**TrpRS Tryptophanyl-tRNA synthetase in Drosophila melanogaster**

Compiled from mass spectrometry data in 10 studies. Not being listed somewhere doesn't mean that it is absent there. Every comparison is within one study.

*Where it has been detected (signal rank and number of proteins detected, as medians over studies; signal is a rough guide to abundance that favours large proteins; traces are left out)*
  prepupa: #260 of 6900 (1 study)
  S2R+ cells: #320 of 4200 (1 study)
  larva: #880 of 5100 (2 studies, 210 to 1500)
  testis: #1100 of 5700 (1 study)
  embryo: #620 of 1600 (1 study)
  S2 cells (Drosophila melanogaster with Cricket paralysis virus): #580 of 1400 (1 study)
  S2 cells: #590 of 1400 (1 study)
  head: #2100 of 5100 (2 studies, 2000 to 2300)

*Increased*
  P. entomophila infection (6 h) vs uninfected, in dissected guts of adult male Drosophila melanogaster: 1.6-fold (n=5)
  P. entomophila infection (16 h) vs uninfected, in dissected guts of adult male Drosophila melanogaster: 1.8-fold (n=5)
  P. entomophila infection (16 h) vs uninfected, in dissected guts of adult female Drosophila melanogaster: 1.9-fold (n=5)

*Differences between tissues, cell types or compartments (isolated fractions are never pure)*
  jump muscle vs flight muscle, in Drosophila melanogaster: 1.7-fold higher (n=2)